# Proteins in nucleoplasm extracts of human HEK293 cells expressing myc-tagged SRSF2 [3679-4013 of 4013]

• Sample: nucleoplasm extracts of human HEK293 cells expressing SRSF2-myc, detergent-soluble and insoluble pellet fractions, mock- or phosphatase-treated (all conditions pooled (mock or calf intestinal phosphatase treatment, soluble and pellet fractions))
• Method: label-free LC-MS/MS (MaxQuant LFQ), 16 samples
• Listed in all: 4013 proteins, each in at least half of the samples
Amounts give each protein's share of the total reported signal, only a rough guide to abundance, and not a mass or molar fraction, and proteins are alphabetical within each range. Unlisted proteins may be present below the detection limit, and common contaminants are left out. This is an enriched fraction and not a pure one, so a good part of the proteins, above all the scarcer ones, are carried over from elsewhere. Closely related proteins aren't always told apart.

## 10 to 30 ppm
gene	protein	annotated in
ABHD17B	Alpha/beta hydrolase domain-containing protein 17B	cell membrane and recycling endosome membrane
ACBD5	Acyl-CoA-binding domain-containing protein 5	peroxisome
ADGRL2	Adhesion G protein-coupled receptor L2	postsynaptic cell membrane
ADISSP	Adipose-secreted signaling protein	secreted
ADK	Adenosine kinase	nucleus and cytoplasm
ADO	2-aminoethanethiol dioxygenase	
AFF1	AF4/FMR2 family member 1	nucleus
AKT2	RAC-beta serine/threonine-protein kinase	cytoplasm and nucleus
AKT3	RAC-gamma serine/threonine-protein kinase	nucleus and cytoplasm
AMOTL1	Angiomotin-like protein 1	cell junction and tight junction
ANAPC13	Anaphase-promoting complex subunit 13	nucleus
ANKHD1	Ankyrin repeat and KH domain-containing protein 1	cytoplasm
ANKMY2	Ankyrin repeat and MYND domain-containing protein 2	cell projection and cilium
ARFIP1	Arfaptin-1	Golgi
ARHGEF2	Rho guanine nucleotide exchange factor 2	cytoplasm and cytoskeleton
ARRB1	Beta-arrestin-1	cytoplasm and nucleus
ATAD5	ATPase family AAA domain-containing protein 5	nucleus
ATP2B4	Plasma membrane calcium-transporting ATPase 4	cell membrane and cell projection
AXIN1	Axin-1	cytoplasm and nucleus
C11orf54	Ester hydrolase C11orf54	nucleus and cytoplasm
C3orf38	Uncharacterized protein C3orf38	
CACNA1E	Voltage-dependent R-type calcium channel subunit alpha-1E	membrane
CASP3	Caspase-3	cytoplasm
CBL	E3 ubiquitin-protein ligase CBL	cytoplasm and cell membrane
CC2D1B	Coiled-coil and C2 domain-containing protein 1B	nucleus
CCDC82	Coiled-coil domain-containing protein 82	
CCDC9	Coiled-coil domain-containing protein 9	
CD276	CD276 antigen	membrane
CD9	CD9 antigen	cell membrane and membrane
CEP55	Centrosomal protein of 55 kDa	cytoplasm and cytoskeleton
CFAP36	Cilia- and flagella-associated protein 36	nucleus and cytoplasm
CHM	Rab proteins geranylgeranyltransferase component A 1	cytoplasm and cytosol
CNNM3	Metal transporter CNNM3	cell membrane
CSNK1G3	Casein kinase I isoform gamma-3	cytoplasm
CTPS2	CTP synthase 2	
CUEDC2	CUE domain-containing protein 2	cytoplasm and nucleus
CUL4A	Cullin-4A	
CUTA	Protein CutA	
DDX56	Probable ATP-dependent RNA helicase DDX56	nucleus and nucleolus
DERPC	Decreased expression in renal and prostate cancer protein	nucleus
DHX35	Probable ATP-dependent RNA helicase DHX35	
DIAPH3	Protein diaphanous homolog 3	cytoplasm and nucleus
DMAC2L	ATP synthase subunit s, mitochondrial	mitochondrion
DNAAF5	Dynein axonemal assembly factor 5	cytoplasm and dynein axonemal particle
DNAJC5	DnaJ homolog subfamily C member 5	cytoplasm and cytosol
DPF1	Zinc finger protein neuro-d4	cytoplasm and nucleus
DROSHA	Ribonuclease 3	nucleus and nucleolus
DST	Dystonin	cytoplasm and cytoskeleton
DUS3L	tRNA-dihydrouridine(47) synthase [NAD(P)(+)]-like	
ECD	Protein ecdysoneless homolog	cytoplasm and nucleus
ECT2	Protein ECT2	nucleus and cytoplasm
EIF2B2	Translation initiation factor eIF2B subunit beta	cytoplasm and cytosol
EIF4EBP2	Eukaryotic translation initiation factor 4E-binding protein 2	cytoplasm and nucleus
EMC9	ER membrane protein complex subunit 9	endoplasmic reticulum
EPS8	Epidermal growth factor receptor kinase substrate 8	cytoplasm and cell cortex
ESCO1	N-acetyltransferase ESCO1	nucleus and chromosome
FAM114A2	Protein FAM114A2	
FAM241A	Uncharacterized protein FAM241A	membrane
FKBP7	Peptidyl-prolyl cis-trans isomerase FKBP7	endoplasmic reticulum
FRYL	Protein furry homolog-like	
FSD1	Fibronectin type III and SPRY domain-containing protein 1	cytoplasm and cytoskeleton
FSTL1	Follistatin-related protein 1	secreted
GDE1	Glycerophosphodiester phosphodiesterase 1	cell membrane and cytoplasmic vesicle membrane
GHDC	GH3 domain-containing protein	endoplasmic reticulum and nucleus
GLMN	Glomulin	
GLRX2	Glutaredoxin-2, mitochondrial	mitochondrion and nucleus
GLT8D1	Glycosyltransferase 8 domain-containing protein 1	membrane
GOLGA4	Golgin subfamily A member 4	cytoplasm and Golgi
GTF2H2/GTF2H2C	General transcription factor IIH subunit 2	nucleus
HAUS8	HAUS augmin-like complex subunit 8	cytoplasm and cytoskeleton
HDAC3	Histone deacetylase 3	nucleus and chromosome
HEATR6	HEAT repeat-containing protein 6	
HECTD1	E3 ubiquitin-protein ligase HECTD1	
HMBOX1	Homeobox-containing protein 1	nucleus and cytoplasm
HMBS	Porphobilinogen deaminase	cytoplasm and cytosol
HOMER1	Homer protein homolog 1	cytoplasm and postsynaptic density
HOXA5	Homeobox protein Hox-A5	nucleus
HOXD13	Homeobox protein Hox-D13	nucleus
HS1BP3	HCLS1-binding protein 3	
HTT	Huntingtin	cytoplasm and nucleus
IGSF8	Immunoglobulin superfamily member 8	cell membrane
IMMT	MICOS complex subunit MIC60	mitochondrion
INF2	Inverted formin-2	cytoplasm and perinuclear region
INO80D	INO80 complex subunit D	nucleus
INTS2	Integrator complex subunit 2	nucleus and cytoplasm
IRF2BP1	Interferon regulatory factor 2-binding protein 1	nucleus
IRF2BP2	Interferon regulatory factor 2-binding protein 2	cytoplasm and nucleus
IRGQ	Immunity-related GTPase family Q protein	lysosome and cytoplasmic vesicle
ISYNA1	Inositol-3-phosphate synthase 1	cytoplasm
JAK1	Tyrosine-protein kinase JAK1	endomembrane system
KANSL3	KAT8 regulatory NSL complex subunit 3	nucleus and mitochondrion
KAT7	Histone acetyltransferase KAT7	nucleus and chromosome
KHDC4	KH homology domain-containing protein 4	nucleus and cytoplasm
KTI12	Protein KTI12 homolog	
LDLR	Low-density lipoprotein receptor	cell membrane and membrane
LIG1	DNA ligase 1	nucleus
LMO7	LIM domain only protein 7	
LPCAT3	Lysophospholipid acyltransferase 5	endoplasmic reticulum
MACO1	Macoilin	nucleus and cell projection
MALSU1	Mitochondrial assembly of ribosomal large subunit protein 1	mitochondrion
MAN1A1	Mannosyl-oligosaccharide 1,2-alpha-mannosidase IA	Golgi
MAN1B1	Endoplasmic reticulum mannosyl-oligosaccharide 1,2-alpha-mannosidase	endoplasmic reticulum
MANEA	Glycoprotein endo-alpha-1,2-mannosidase	Golgi
MAPKAPK2	MAP kinase-activated protein kinase 2	cytoplasm and nucleus
MDK	Midkine	secreted
ME1	NADP-dependent malic enzyme	cytoplasm
MED27	Mediator of RNA polymerase II transcription subunit 27	nucleus
METTL1	tRNA (guanine-N(7)-)-methyltransferase	nucleus
METTL16	RNA N(6)-adenosine-methyltransferase METTL16	nucleus and cytoplasm
MINK1	Misshapen-like kinase 1	cytoplasm and postsynaptic density
MIOS	GATOR2 complex protein MIOS	lysosome
MMP24OS	Protein MMP24OS	
MOXD1	DBH-like monooxygenase protein 1	endoplasmic reticulum
MTARC1	Mitochondrial amidoxime-reducing component 1	mitochondrion and membrane
MTRF1	Peptide chain release factor 1, mitochondrial	mitochondrion
NCAM1	Neural cell adhesion molecule 1	cell membrane and secreted
NCAPG	Condensin complex subunit 3	nucleus and cytoplasm
NDUFAF5	Arginine-hydroxylase NDUFAF5, mitochondrial	mitochondrion
NKX2-5/NKX2-4/NKX2-1	Homeobox protein Nkx-2.5	nucleus
NLE1	Notchless protein homolog 1	nucleus and nucleolus
NMT2	Glycylpeptide N-tetradecanoyltransferase 2	cytoplasm and membrane
NPC2	NPC intracellular cholesterol transporter 2	secreted and endoplasmic reticulum
NRDE2	Nuclear exosome regulator NRDE2	nucleus and nucleolus
NUDCD1	NudC domain-containing protein 1	cytoplasm and nucleus
NXN	Nucleoredoxin	cytoplasm and cytosol
OBSL1	Obscurin-like protein 1	cytoplasm and cytoskeleton
OGFR	Opioid growth factor receptor	cytoplasm and nucleus
PACC1	Proton-activated chloride channel	cell membrane
PATL1	Protein PAT1 homolog 1	cytoplasm and p-body
PBX3	Pre-B-cell leukemia transcription factor 3	nucleus
PDCL	Phosducin-like protein	cell projection and cilium
PDSS2	All trans-polyprenyl-diphosphate synthase PDSS2	mitochondrion
PDZD8	PDZ domain-containing protein 8	endoplasmic reticulum
PGM2	Phosphopentomutase	cytoplasm and cytosol
PHACTR4	Phosphatase and actin regulator 4	cytoplasm and cell projection
PIGO	GPI ethanolamine phosphate transferase 3, catalytic subunit	endoplasmic reticulum
PIK3R1	Phosphatidylinositol 3-kinase regulatory subunit alpha	
PLCG1	1-phosphatidylinositol 4,5-bisphosphate phosphodiesterase gamma-1	cell projection and lamellipodium
PNPLA6	Patatin-like phospholipase domain-containing protein 6	endoplasmic reticulum
POLR3F	DNA-directed RNA polymerase III subunit RPC6	nucleus
PPP2R5C	Serine/threonine-protein phosphatase 2A 56 kDa regulatory subunit gamma isoform	nucleus and chromosome
PPP6R2	Serine/threonine-protein phosphatase 6 regulatory subunit 2	cytoplasm
PRKAR2B	cAMP-dependent protein kinase type II-beta regulatory subunit	cytoplasm and cell membrane
PTP4A2	Protein tyrosine phosphatase type IVA 2	cell membrane and early endosome
PTPMT1	Phosphatidylglycerophosphatase and protein-tyrosine phosphatase 1	mitochondrion
QRICH1	Transcriptional regulator QRICH1	nucleus and cytoplasm
QSER1	Glutamine and serine-rich protein 1	chromosome
RAB3GAP2	Rab3 GTPase-activating protein non-catalytic subunit	cytoplasm and endoplasmic reticulum
RABIF	Guanine nucleotide exchange factor MSS4	
RAI1	Retinoic acid-induced protein 1	cytoplasm and nucleus
RBFA	Putative ribosome-binding factor A, mitochondrial	mitochondrion
RBM45	RNA-binding protein 45	cytoplasm and nucleus
RBM6	RNA-binding protein 6	nucleus
RIOK1	Serine/threonine-protein kinase RIO1	cytoplasm and cytosol
RNF114	E3 ubiquitin-protein ligase RNF114	cytoplasm and nucleus
RPP25	Ribonuclease P protein subunit p25	nucleus and nucleolus
RPUSD4	Pseudouridylate synthase RPUSD4, mitochondrial	mitochondrion and nucleus
RSBN1	Lysine-specific demethylase 9	nucleus
RTN4IP1	NAD(P)H oxidoreductase RTN4IP1, mitochondrial	mitochondrion
RWDD1	RWD domain-containing protein 1	
SAMD4B	Protein Smaug homolog 2	cytoplasm and nucleus
SBF1	Myotubularin-related protein 5	cytoplasm and perinuclear region
SCRN1	Secernin-1	cytoplasm
SDR39U1	Epimerase family protein SDR39U1	
SEC24A	Protein transport protein Sec24A	cytoplasmic vesicle and copii-coated vesicle membrane
SELENOF	Selenoprotein F	endoplasmic reticulum
SENP2	Sentrin-specific protease 2	nucleus and nuclear pore complex
SEPTIN10	Septin-10	cytoplasm and cytoskeleton
SLC12A2	Solute carrier family 12 member 2	basolateral cell membrane
SLC12A9	Solute carrier family 12 member 9	cell membrane and lysosome
SLC35F2	Solute carrier family 35 member F2	membrane
SLC39A10	Zinc transporter ZIP10	cell membrane and apical cell membrane
SNX8	Sorting nexin-8	early endosome membrane
SPATS2	Spermatogenesis-associated serine-rich protein 2	cytoplasm
SPDL1	Protein Spindly	cytoplasm and cytoskeleton
SS18L1	Calcium-responsive transactivator	nucleus and chromosome
STAT1	Signal transducer and activator of transcription 1-alpha/beta	cytoplasm and nucleus
STK11IP	Serine/threonine-protein kinase 11-interacting protein	cytoplasm
STRIP1	Striatin-interacting protein 1	cytoplasm
SUN2	SUN domain-containing protein 2	nucleus and endosome membrane
SYAP1	Synapse-associated protein 1	cytoplasm and perinuclear region
TDRD3	Tudor domain-containing protein 3	cytoplasm and nucleus
TELO2	Telomere length regulation protein TEL2 homolog	cytoplasm and membrane
TENT4B	Terminal nucleotidyltransferase 4B	nucleus and nucleolus
TLN2	Talin-2	cytoplasm and cell junction
TMEM259	Membralin	endoplasmic reticulum
TNRC6B	Trinucleotide repeat-containing gene 6B protein	cytoplasm and p-body
TRMT2B	tRNA (uracil-5-)-methyltransferase homolog B	mitochondrion
TRMT5	tRNA (guanine(37)-N(1))-methyltransferase	mitochondrion and nucleus
TXNRD2	Thioredoxin reductase 2, mitochondrial	mitochondrion
UBE3A	Ubiquitin-protein ligase E3A	cytoplasm and nucleus
UBR4	E3 ubiquitin-protein ligase UBR4	cytoplasm and cytoskeleton
UGT8	2-hydroxyacylsphingosine 1-beta-galactosyltransferase	membrane and endoplasmic reticulum
USP13	Ubiquitin carboxyl-terminal hydrolase 13	cytoplasm
VPS13A	Intermembrane lipid transfer protein VPS13A	mitochondrion and endoplasmic reticulum
VPS35L	VPS35 endosomal protein-sorting factor-like	membrane and endosome
VPS53	Vacuolar protein sorting-associated protein 53 homolog	Golgi and endosome membrane
WASF3	Actin-binding protein WASF3	cytoplasm and cytoskeleton
WDR54	WD repeat-containing protein 54	vesicle and cytoplasm
XXYLT1	Xyloside xylosyltransferase 1	endoplasmic reticulum
ZBTB17	Zinc finger and BTB domain-containing protein 17	nucleus
ZBTB7A	Zinc finger and BTB domain-containing protein 7A	nucleus
ZC3H7B	Zinc finger CCCH domain-containing protein 7B	nucleus
ZEB1	Zinc finger E-box-binding homeobox 1	nucleus
ZFAND5	AN1-type zinc finger protein 5	cytoplasm
ZMYM1	Zinc finger MYM-type protein 1	nucleus
ZNF131	Zinc finger protein 131	nucleus
ZNF503	Zinc finger protein 503	nucleus
ZNF646	Zinc finger protein 646	nucleus
ZNF746	Zinc finger protein 746	cytoplasm and nucleus

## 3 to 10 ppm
gene name	description	annotated in
AARSD1	Alanyl-tRNA editing protein Aarsd1	cytoplasm
ABAT	4-aminobutyrate aminotransferase, mitochondrial	mitochondrion
AGAP1	Arf-GAP with GTPase, ANK repeat and PH domain-containing protein 1	cytoplasm
ALDH1A2	Retinal dehydrogenase 2	cytoplasm
APIP	Methylthioribulose-1-phosphate dehydratase	cytoplasm
ARIH2	E3 ubiquitin-protein ligase ARIH2	nucleus and cytoplasm
ARMC1	Armadillo repeat-containing protein 1	cytoplasm and mitochondrion
ATG4C	Cysteine protease ATG4C	cytoplasm
ATXN3	Ataxin-3	nucleus and lysosome
AVEN	Cell death regulator Aven	endomembrane system
BAG1	BAG family molecular chaperone regulator 1	nucleus and cytoplasm
BAG5	BAG family molecular chaperone regulator 5	
BUD23	18S rRNA (guanine-N(7))-methyltransferase	nucleus and nucleoplasm
CACTIN	Splicing factor Cactin	nucleus and cytoplasm
CASP2	Caspase-2	
CASP8AP2	CASP8-associated protein 2	cytoplasm and nucleus
CCNL1	Cyclin-L1	nucleus and nucleoplasm
CELF2	CUGBP Elav-like family member 2	nucleus and cytoplasm
CEP290	Centrosomal protein of 290 kDa	cytoplasm and cytoskeleton
CNN2	Calponin-2	
COASY	Bifunctional coenzyme A synthase	cytoplasm and mitochondrion
COQ6	Ubiquinone biosynthesis monooxygenase COQ6, mitochondrial	mitochondrion and Golgi
CROT	Peroxisomal carnitine O-octanoyltransferase	peroxisome
CTTNBP2NL	CTTNBP2 N-terminal-like protein	cell projection and lamellipodium
DAGLB	Diacylglycerol lipase-beta	cell membrane
DGCR8	Microprocessor complex subunit DGCR8	nucleus and nucleolus
DICER1	Endoribonuclease Dicer	cytoplasm and perinuclear region
DIS3L2	DIS3-like exonuclease 2	cytoplasm and p-body
DOCK1	Dedicator of cytokinesis protein 1	cytoplasm and membrane
DOHH	Deoxyhypusine hydroxylase	
DOLPP1	Dolichyldiphosphatase 1	endoplasmic reticulum
DPH2	2-(3-amino-3-carboxypropyl)histidine synthase subunit 2	
DVL2/DVL3	Segment polarity protein dishevelled homolog DVL-2	cell membrane and cytoplasm
DYRK1A/DYRK1B	Dual specificity tyrosine-phosphorylation-regulated kinase 1A	nucleus
EDRF1	Erythroid differentiation-related factor 1	nucleus
ELP4	Elongator complex protein 4	cytoplasm and nucleus
ENGASE	Cytosolic endo-beta-N-acetylglucosaminidase	cytoplasm and cytosol
EP400P1	Putative EP400-like protein	
ERCC4	DNA repair endonuclease XPF	nucleus and chromosome
ERCC5	DNA excision repair protein ERCC-5	nucleus and chromosome
EXOC6B	Exocyst complex component 6B	
FRMD8/FRMD8P1	FERM domain-containing protein 8	cytoplasm and cytosol
GGT7	Glutathione hydrolase 7	membrane
GIT1	ARF GTPase-activating protein GIT1	cytoplasm and synapse
GIT2	ARF GTPase-activating protein GIT2	
GKAP1	G kinase-anchoring protein 1	Golgi
GNAI1	Guanine nucleotide-binding protein G(i) subunit alpha-1	nucleus and cytoplasm
GOLGA1	Golgin subfamily A member 1	Golgi and cytoplasmic vesicle
GORAB	RAB6-interacting golgin	cytoplasm and Golgi
GULP1	PTB domain-containing engulfment adapter protein 1	cytoplasm
HCFC2	Host cell factor 2	cytoplasm and nucleus
IPO11	Importin-11	cytoplasm and nucleus
ITM2B	Integral membrane protein 2B	Golgi and cell membrane
KIDINS220	Kinase D-interacting substrate of 220 kDa	membrane and late endosome
LANCL2	LanC-like protein 2	nucleus and cytoplasm
LPGAT1	Acyl-CoA:lysophosphatidylglycerol acyltransferase 1	endoplasmic reticulum
LRCH3	DISP complex protein LRCH3	cytoplasm
LRP1	Prolow-density lipoprotein receptor-related protein 1	cell membrane and membrane
MAEA	E3 ubiquitin-protein transferase MAEA	cytoplasm and nucleus
MAGED1	Melanoma-associated antigen D1	cytoplasm and cell membrane
MAP7D1	MAP7 domain-containing protein 1	cytoplasm and cytoskeleton
MGAT1	Alpha-1,3-mannosyl-glycoprotein 2-beta-N-acetylglucosaminyltransferase	Golgi and cytoplasm
MINDY3	Ubiquitin carboxyl-terminal hydrolase MINDY-3	nucleus
MNT	Max-binding protein MNT	nucleus
MTMR11	Myotubularin-related protein 11	
MTMR6	Phosphatidylinositol-3,5-bisphosphate 3-phosphatase MTMR6	cytoplasm and endoplasmic reticulum
NDE1	Nuclear distribution protein nudE homolog 1	cytoplasm and cytoskeleton
NFX1	Transcriptional repressor NF-X1	nucleus
NHLRC2	NHL repeat-containing protein 2	cytoplasm and cytosol
NT5C3B	7-methylguanosine phosphate-specific 5'-nucleotidase	cytoplasm
OGDHL	2-oxoglutarate dehydrogenase-like, mitochondrial	mitochondrion
ORC1	Origin recognition complex subunit 1	nucleus
OSBPL3	Oxysterol-binding protein-related protein 3	endoplasmic reticulum and cytoplasm
P3H3	Prolyl 3-hydroxylase 3	endoplasmic reticulum
PDPK2P/PDPK1	Putative 3-phosphoinositide-dependent protein kinase 2	cytoplasm and membrane
PDSS1	All trans-polyprenyl-diphosphate synthase PDSS1	mitochondrion
PI4KB	Phosphatidylinositol 4-kinase beta	endomembrane system and mitochondrion
PIAS4	E3 SUMO-protein ligase PIAS4	nucleus and pml body
PLA2G4A	Cytosolic phospholipase A2	cytoplasm and Golgi
PLEKHA1	Pleckstrin homology domain-containing family A member 1	cytoplasm and cell membrane
PLXNA1	Plexin-A1	cell membrane
POLE2	DNA polymerase epsilon subunit 2	nucleus
PRKAA2	5'-AMP-activated protein kinase catalytic subunit alpha-2	cytoplasm and nucleus
PSMF1	Proteasome inhibitor PI31 subunit	cytoplasm and endoplasmic reticulum
PTGR3	Prostaglandin reductase 3	peroxisome
PTK2	Focal adhesion kinase 1	cell junction and focal adhesion
PXK	PX domain-containing protein kinase-like protein	cytoplasm and cell membrane
PYGB	Glycogen phosphorylase, brain form	
RAB3A	Ras-related protein Rab-3A	cytoplasm and cytosol
RABEP1	Rab GTPase-binding effector protein 1	cytoplasm and early endosome
RANBP9	Ran-binding protein 9	cytoplasm and nucleus
RB1	Retinoblastoma-associated protein	nucleus and cytoplasm
RB1CC1	RB1-inducible coiled-coil protein 1	nucleus and cytoplasm
RBIS	Ribosomal biogenesis factor	nucleus and nucleolus
RBSN	Rabenosyn-5	cell membrane and early endosome membrane
RELA	Transcription factor p65	nucleus and cytoplasm
RFX7	DNA-binding protein RFX7	nucleus
RIOK2	Serine/threonine-protein kinase RIO2	cytoplasm
RNF113A	E3 ubiquitin-protein ligase RNF113A	nucleus
RPAP2	Putative RNA polymerase II subunit B1 CTD phosphatase RPAP2	cytoplasm and nucleus
SELENOH	Selenoprotein H	
SGTB	Small glutamine-rich tetratricopeptide repeat-containing protein beta	
SHCBP1	SHC SH2 domain-binding protein 1	midbody and cytoplasm
SHKBP1	SH3KBP1-binding protein 1	lysosome
SIAE	Sialate O-acetylesterase	lysosome and cytoplasm
SIPA1	Signal-induced proliferation-associated protein 1	nucleus and cytoplasm
SIX4	Homeobox protein SIX4	nucleus and cytoplasm
SKA3	Spindle and kinetochore-associated protein 3	cytoplasm and cytoskeleton
SLC33A1	Acetyl-coenzyme A transporter 1	endoplasmic reticulum
SPART	Spartin	cytoplasm and midbody
SPAST	Spastin	membrane and endoplasmic reticulum
TANC1	Protein TANC1	postsynaptic density
TMEM30A	Cell cycle control protein 50A	membrane and cell membrane
TRAF3IP1	TRAF3-interacting protein 1	cytoplasm and cytoskeleton
TTC7B	Tetratricopeptide repeat protein 7B	cytoplasm and cytosol
TTI1	TELO2-interacting protein 1 homolog	cytoplasm
UBE3C	Ubiquitin-protein ligase E3C	
UBQLN2	Ubiquilin-2	cytoplasm and nucleus
USP33	Ubiquitin carboxyl-terminal hydrolase 33	cytoplasm and perinuclear region
VPS33B	Vacuolar protein sorting-associated protein 33B	late endosome membrane and lysosome
VPS51	Vacuolar protein sorting-associated protein 51 homolog	Golgi and recycling endosome
ZNF536	Zinc finger protein 536	nucleus

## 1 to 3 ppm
gene	protein name	annotated in
ATP6V1F	V-type proton ATPase subunit F	cytoplasmic vesicle and secretory vesicle
PRKD1/PRKD2	Serine/threonine-protein kinase D1	cytoplasm and cell membrane
TLE2	Transducin-like enhancer protein 2	nucleus